Pseudomonas aeruginosa PA14_36490 (DUF2892 domain-containing protein) [A0A0H2ZAU2]

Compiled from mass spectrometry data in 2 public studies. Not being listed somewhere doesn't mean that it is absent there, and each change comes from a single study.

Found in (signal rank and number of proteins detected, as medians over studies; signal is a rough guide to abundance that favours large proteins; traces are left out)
  cultured cells; #2200 of 4400 (1 study)

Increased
  10 h vs 1 h of growth — Pseudomonas aeruginosa PA14 liquid cultures — 1.5× (n=4)

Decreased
  nutrient-replete growth vs 48 h nitrogen starvation — Pseudomonas aeruginosa UCBPP-PA14 cells in MOPS minimal medium — 8.9× (n=4)